== Saccharic acid ==

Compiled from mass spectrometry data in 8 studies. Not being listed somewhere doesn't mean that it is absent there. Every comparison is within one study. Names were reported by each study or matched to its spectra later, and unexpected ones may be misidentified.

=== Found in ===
- blood plasma (Homo sapiens)  2 studies
- hypocotyl explant (Brassica napus)  1 study
- clear cell renal cell carcinoma (Homo sapiens)  1 study
- kidney (Homo sapiens)  1 study
- leaf (Oryza sativa)  1 study
- leaf (Populus tremula x Populus tremuloides)  1 study
- ovary (Solanum lycopersicum)  1 study
- root (Thesium chinense)  1 study
- haustorium (Thesium chinense)  1 study

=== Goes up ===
- 2.0% PEG6000 vs no PEG6000 in wild type [leaves of in vitro cultured hybrid aspen T89 shoots]: 2.1-fold (n=5)

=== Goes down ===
- pollination vs no pollination at 2 days after anthesis, wild type [ovaries of Micro-Tom tomato plants]: 2.1-fold (n=6)
- procera mutant vs wild type, 2 days after anthesis, no pollination [ovaries of Micro-Tom tomato plants]: 1.8-fold (n=6)